Lrrc71 Leucine-rich repeat-containing protein 71 in Mus musculus

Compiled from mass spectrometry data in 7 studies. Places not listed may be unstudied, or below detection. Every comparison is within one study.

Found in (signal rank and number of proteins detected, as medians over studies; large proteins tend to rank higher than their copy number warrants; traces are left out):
- pancreatic epithelial cells: #2200 of 5400 (1 study)
- sperm: #2300 of 4600 (2 studies, 1700 to 2900)
- round spermatids: #3000 of 7000 (1 study)
- testis: #2900 of 5100 (2 studies, 660 to 5100)

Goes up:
- early diplotene vs late pachytene spermatocytes [sorted male germ cells from mouse testis]: 1.5-fold (n=3)

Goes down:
- Mov10l1 conditional knockout vs littermate control [testes of adult mice]: 4.7-fold (n=5)